# PDZK1 Na(+)/H(+) exchange regulatory cofactor NHE-RF3 in Homo sapiens [Q5T2W1]

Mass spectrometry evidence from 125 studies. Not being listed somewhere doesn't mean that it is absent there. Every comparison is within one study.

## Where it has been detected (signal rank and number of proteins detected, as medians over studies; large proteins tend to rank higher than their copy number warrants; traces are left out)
mammary xenograft tumor (Homo sapiens with Mus musculus)  #63 of 8100 (1 study)
kidney cortex  #130 of 6200 (1 study)
T47D cells  #220 of 5300 (4 studies, 33 to 510)
kidney tubules  #210 of 5000 (1 study)
kidney  #260 of 3200 (6 studies, 150 to 420)
tubulointerstitium  #180 of 1300 (1 study)
UMRC-2 cells  #320 of 2400 (1 study)
induced hepatocytes  #500 of 5900 (1 study)
renal proximal tubular epithelial cells  #610 of 7500 (1 study)
Huh7 cells (Homo sapiens with SARS coronavirus)  #590 of 6500 (1 study)
renal proximal tubular epithelial cells (Homo sapiens with BK polyomavirus)  #640 of 7500 (1 study)
Caco-2 cells (Homo sapiens with Severe acute respiratory syndrome coronavirus 2)  #580 of 5200 (3 studies, 520 to 2200)
Hep3B2.1-7 cells  #770 of 6600 (1 study)
Huh7 cells (Homo sapiens with MERS coronavirus)  #870 of 6900 (1 study)
liver spheroids  #910 of 5900 (1 study)
SW1710 cells  #700 of 2500 (1 study)
bile  #670 of 2000 (2 studies, 540 to 790)
urine  #680 of 2000 (5 studies, 320 to 720)
Huh7 cells (Homo sapiens with Severe acute respiratory syndrome coronavirus 2)  #1400 of 7600 (1 study)
HepaRG cells  #810 of 2200 (3 studies, 730 to 910)
intestinal organoid monolayers (Homo sapiens with microbial community)  #1400 of 6300 (1 study)
anterior lens capsule  #1300 of 5500 (1 study)
Huh1 cells  #1400 of 5900 (2 studies, 1000 to 1700)
liver  #1300 of 4700 (15 studies, middle half 1100 to 1700)
primary hepatocytes  #1400 of 5400 (2 studies, 1100 to 1600)
MCF7 and T47D cells  #1700 of 7400 (1 study)
metastatic pancreatic ductal adenocarcinoma tumor  #1700 of 7000 (1 study)
proximal tubular epithelial cells  #1700 of 6400 (1 study)
Huh7 cells  #1900 of 7600 (7 studies, 730 to 3600)
MCF-7 cells  #2200 of 7200 (5 studies, 310 to 5100)
VL-17A cells  #2000 of 6100 (1 study)
Caco-2 cells  #2200 of 6800 (3 studies, 530 to 2500)
LS1034 cells  #2600 of 7900 (1 study)
pancreatic islets  #2200 of 5800 (2 studies, 2000 to 2500)
pancreas  #2500 of 6200 (1 study)
293T cells (Homo sapiens with Severe acute respiratory syndrome coronavirus 2)  #2700 of 7600 (1 study)
293T cells  #2700 of 7600 (1 study)
A549-ACE2 cells (Homo sapiens with Severe acute respiratory syndrome coronavirus 2)  #2500 of 6300 (1 study)
kidney organoids  #1900 of 3500 (1 study)
pancreatic β-like cell spheroids  #1600 of 2400 (1 study)
A549-ACE2 cells  #2600 of 6300 (1 study)
HepG2 cells  #2900 of 7700 (11 studies, middle half 2300 to 3400)
CHLA-266 cells  #1700 of 2700 (1 study)
transplanted colon organoids  #2800 of 6700 (1 study)
pancreatic neuroendocrine neoplasm  #2900 of 7000 (1 study)
choroid plexus organoids  #2900 of 6300 (1 study)
SNU-423 cells  #3100 of 6600 (1 study)
A549 cells (Homo sapiens with Simian adenovirus Y25 with Severe acute respiratory syndrome coronavirus 2)  #3200 of 6400 (1 study)
Calu-3 cells (Homo sapiens with Severe acute respiratory syndrome coronavirus 2)  #3500 of 7400 (1 study)
Calu-3 cells  #3500 of 7400 (1 study)
stem cell-derived islets  #2900 of 4700 (1 study)
A549 cells (Homo sapiens with Influenza A virus)  #4000 of 8600 (1 study)
kidney tubular epithelial cells  #4600 of 9200 (1 study)
SW620 cells  #4200 of 7200 (1 study)
SK-MEL-28 cells  #5200 of 11000 (1 study)
hESC-derived organoids  #4600 of 7200 (1 study)
colorectal cancer organoids  #4400 of 6200 (1 study)
SW1463 cells  #5200 of 8600 (1 study)
exocrine pancreas  #4700 of 6700 (1 study)
colon goblet cells  #4700 of 6800 (1 study)
HT-29 cells  #5500 of 9100 (3 studies, 3500 to 6500)
colon organoids  #5200 of 7500 (1 study)
1321N1 cells  #6700 of 11000 (1 study)

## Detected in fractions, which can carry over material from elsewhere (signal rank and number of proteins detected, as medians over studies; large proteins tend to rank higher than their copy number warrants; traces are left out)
amniotic fluid, extracellular vesicles  #120 of 4100 (2 studies)
urine, extracellular vesicles  #220 of 1600 (6 studies, 88 to 530)
Caco-2 cells, membranes  #350 of 2600 (1 study)
glomerulus, cellular fraction  #450 of 2300 (1 study)
Huh7 cells, cytoplasm  #910 of 5700 (1 study)
kidney tubulointerstitium, cellular fraction  #560 of 2000 (1 study)
LS1034 cells, culture medium  #1200 of 5700 (1 study)

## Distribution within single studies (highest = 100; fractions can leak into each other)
kidney cancer cell lines 100, biliary tract cancer cell lines 52, liver cancer cell lines 35, ovary cancer cell lines 10, down to thyroid cancer cells 4
LCC2 cells 100, HCC1187 cells 41, MCF7 cells 26, HCC1954 cells 25, down to HCC1569 cells 18
T47D cells 100, MCF7 cells 30, BT-20 cells 29, MDA-MB-157 cells 24, down to SUM149PT cells 17
Caco-2 cells membranes 100
HuH-1 cells 100, Hep3B cells 91, Huh7 cells 40, PLC/PRF/5 cells 35, down to HLF cells 1
SK-OV-3 cells 100, JHOC-5 cells 8

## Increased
gefitinib (48 h) vs untreated, both with control siRNA — human A431 epidermoid carcinoma cells — 1.4-fold (n=3)
gefitinib-resistant HCC827/GR vs parental HCC827 — human HCC827 lung adenocarcinoma cells — quantified only in GR resistant (n=3)
induced hepatocytes vs iPSCs, both control — induced hepatocytes differentiated from human iPSCs in culture vs human induced pluripotent stem cells — 8.4-fold (n=5)
day 60 vs day 5 of maturation, wild type — human iPSC-derived cardiomyocytes — 7.7-fold (n=3)
day 4 of differentiation vs day 0 iPSCs — human Ff-I01 iPSCs differentiated into hepatocyte-like cells in 2D culture — 6.1-fold (n=2)
day 7 of differentiation vs day 0 iPSCs — human Ff-I01 iPSCs differentiated into hepatocyte-like cells in 2D culture — 5.9-fold (n=3)
day 9 of differentiation vs day 0 iPSCs — human Ff-I01 iPSCs differentiated into hepatocyte-like cells in 2D culture — 11-fold (n=3)
day 11 of differentiation vs day 0 iPSCs — human Ff-I01 iPSCs differentiated into hepatocyte-like cells in 2D culture — 44-fold (n=3); this study has 3 more such comparisons
hepatocellular carcinoma vs intrahepatic cholangiocarcinoma on normal liver — fresh-frozen tumour tissue from patients with liver or bile duct cancers — 3.3-fold (n=6)
RMC-7977 (168 h) vs DMSO — human PANC-1 pancreatic cancer cells — quantified only in RASi 168 h (n=3)
day 59 duct-like organoids vs day 13 pancreatic progenitors — pancreatic cells differentiated in vitro from human embryonic stem cell line HUES8 — 11-fold (n=3)
SW620 vs SW480 cells — human SW620 colorectal adenocarcinoma cells vs human SW480 colorectal adenocarcinoma cells — 1.6-fold (n=3)

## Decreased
term vs second trimester gestation — extracellular vesicles isolated from human amniotic fluid — 32-fold (n=6)
ancestral SARS-CoV-2 (7 days) vs UV-inactivated ancestral virus — human Calu-3 lung adenocarcinoma cells — 1.5-fold (n=3)
ancestral SARS-CoV-2 (7 days) vs not infected — human Calu-3 lung adenocarcinoma cells — 1.5-fold (n=3)
alpha variant SARS-CoV-2 (7 days) vs not infected — human Calu-3 lung adenocarcinoma cells — 1.8-fold (n=3)
PNPLA3-I148M vs wild-type PNPLA3 — human Hep3B hepatoma cells with endogenous PNPLA3 (HiBiT-tagged) — 2-fold (n=8)
PNPLA3-I148M vs wild-type PNPLA3, both treated with oleic acid for 16 h — human Hep3B hepatoma cells with endogenous PNPLA3 (HiBiT-tagged) — 1.6-fold (n=8)
diabetic kidney disease vs non-diseased kidney — formalin-fixed paraffin-embedded kidney explant tissue from humans — 1.9-fold (n=5)
lymphocyte-rich hepatocellular carcinoma vs adjacent normal tissue — formalin-fixed paraffin-embedded liver tissue from patients with hepatocellular carcinoma — 2.3-fold (n=13)
severe alcohol-related hepatitis vs healthy liver — RIPA-soluble protein fraction of human liver tissue — 2.5-fold (n=11)
alcohol-related cirrhosis vs healthy liver — RIPA-soluble protein fraction of human liver tissue — 1.6-fold (n=11)
ovariectomy with vehicle vs intact mice with vehicle — MM134 human lobular carcinoma cell xenograft tumours grown intraductally in mouse mammary glands — 11-fold (n=5)
STARD7 shRNA knockdown vs control shRNA — human MCF7 breast cancer cells — 1.5-fold (n=3)
long-term estrogen-deprived (LTED) vs parental, both serum-starved and unstimulated — human MCF7 breast cancer cells — 180-fold (n=3)
long-term estrogen-deprived (LTED) cells in their own estrogen-free medium vs parental cells in normal medium — human MCF7 breast cancer cells — 100-fold (n=3)
tamoxifen-resistant (TAMR) cells with 4-hydroxytamoxifen vs parental cells in normal medium — human MCF7 breast cancer cells — quantified only in parental (n=3)
long-term estrogen deprivation vs parental regular medium — human MCF7 breast cancer cells — 58-fold (n=3)
IFN-γ (24 h) vs no IFN-γ, both with negative control siRNA — human NCI-H1944 lung adenocarcinoma cells — 1.4-fold (n=3)
IFN-γ (48 h) vs no IFN-γ, both with negative control siRNA — human NCI-H1944 lung adenocarcinoma cells — 1.6-fold (n=3)
IFN-γ (48 h) vs no IFN-γ, both with PTP4A1 siRNA — human NCI-H1944 lung adenocarcinoma cells — 1.5-fold (n=3)
100 mM ethanol for 48 h vs untreated — human VL-17A cells (HepG2 derivative overexpressing alcohol dehydrogenase and CYP2E1) — 1.5-fold (n=5)

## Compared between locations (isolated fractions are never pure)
hepatic stellate cells vs hepatocytes — Homo sapiens — quantified only in Hepatocytes (n=3)
HT-29 cells vs iPSCs — Homo sapiens — 10-fold higher (n=3)
liver sinusoidal endothelial cells vs hepatocytes — Homo sapiens — quantified only in Hepatocytes (n=3)
islets vs exocrine tissue, non-pregnant — Homo sapiens — 2.7-fold higher (n=6)